## UDP-N-acetylhexosamine pyrophosphorylase-like protein 1 (JEQ12_013355), Ovis aries

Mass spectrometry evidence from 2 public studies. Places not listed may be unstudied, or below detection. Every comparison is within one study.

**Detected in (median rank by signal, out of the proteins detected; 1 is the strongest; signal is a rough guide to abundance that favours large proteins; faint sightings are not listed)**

- liver [#2400 of 4800 (1 study)]

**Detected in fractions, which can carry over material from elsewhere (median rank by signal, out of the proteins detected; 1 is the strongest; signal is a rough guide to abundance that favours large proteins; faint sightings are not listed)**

- amniotic epithelial cells, culture medium [#340 of 2400 (1 study)]
- amniotic epithelial cells, microvesicle-depleted culture medium [#620 of 2100 (1 study)]